## Positive-mode targeted metabolites in AsPC-1 pancreatic cancer xenograft tumors from saline-treated nude mice

Human AsPC-1 pancreatic cancer cells were grown as subcutaneous tumors in nude mice, which received saline injections twice a week for three weeks as controls for a gemcitabine study. Whole tumors were extracted in cold methanol and acetonitrile and measured against a predefined panel of small molecules by triple-quadrupole LC-MS/MS in positive ion mode. The tumors contain both human cancer cells and mouse stroma and blood.

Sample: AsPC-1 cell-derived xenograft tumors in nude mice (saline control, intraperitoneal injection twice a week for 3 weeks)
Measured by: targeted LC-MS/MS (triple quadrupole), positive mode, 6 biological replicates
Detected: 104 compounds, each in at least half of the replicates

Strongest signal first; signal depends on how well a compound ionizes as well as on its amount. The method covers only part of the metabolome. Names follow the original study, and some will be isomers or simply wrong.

rank	compound
1	trans-4-Hydroxyproline
2	Isoleucine
3	Leucine
4	Valine
5	Phenylalanine
6	Adenosine
7	Creatine
8	Guanidoacetic acid
9	Inosine
10	Tryptophan
11	Adenylosuccinic acid
12	CAR 2:0
13	Proline
14	CAR 16:0
15	Methionine
16	Pipecolic acid
17	Glutathione disulfide
18	Pyroglutamic acid
19	AMP
20	Uracil
21	Hypoxanthine
22	Adenine
23	IMP
24	S-Adenosylhomocysteine
25	Betaine
26	GMP
27	Carnitine
28	CMP
29	Histamine or Cytosine
30	CAR 6:0
31	Kynurenine
32	Cholesterol
33	Isonicotinic acid or Nicotinic acid
34	Alanine
35	Sarcosine
36	Spermidine
37	Glutamine
38	Lysine
39	Sphinganine
40	Deoxyguanosine
41	Pyridoxal
42	5-Aminolevulinic acid
43	Indolepyruvic acid
44	N-Acetylmethionine
45	Hippuric acid
46	UMP
47	Aspartic acid
48	Histidine
49	Ornithine
50	Cytidine
51	Serotonin
52	Thymine
53	5-Methylcytidine
54	Arginine
55	3-Guanidinopropionic acid
56	Glutathione
57	Choline
58	2'-Deoxyadenosine
59	Normetanephrine
60	Aminoadipic acid
61	cAMP
62	2,4-Diaminobutyric acid
63	Pyridoxal 5'-phosphate
64	GABA
65	Biotin
66	Phosphoenolpyruvic acid
67	Acetylcholine
68	Dopamine
69	Citrulline
70	Homocysteine
71	Tryptamine
72	Putrescine
73	2-Aminoimidazole
74	dGMP
75	Cysteic acid
76	N-Acetylglutamine
77	Asparagine
78	Dehydrocholic acid
79	Indole-3-acetic acid
80	Glucosamine
81	2'-Deoxycytidine 5'-monophosphate
82	Trimethylamine N-oxide
83	5-Dodecenoic acid
84	Indole-3-propionic acid
85	5-Hydroxytryptophan
86	Cyanocobalamin
87	2-Methylhippuric acid
88	ATP
89	Taurolithocholic acid
90	3-Phenylpropionylglycine
91	Thiamine
92	Nonanoic acid
93	Taurohyodeoxycholic acid
94	Arachidonic acid
95	Ethyl 4-hydroxybenzoate
96	Deoxyuridine
97	3-Isobutyl-1-methylxanthine
98	N-Acetylcysteine
99	3-Indoleacrylic acid
100	Lipoamide
101	2-Methylbutyric acid
102	Hydroxyphenylpyruvic acid
103	Deoxycytidine
104	Salicyluric acid

Hydroxyproline, a collagen-derived amino acid that reflects the tumor's stromal matrix, ranks near branched-chain and aromatic amino acids, creatine and purine nucleosides such as adenosine and inosine. Ionization efficiency differs greatly between compounds in a targeted assay, so ranks across different molecules are only a rough guide to relative amounts.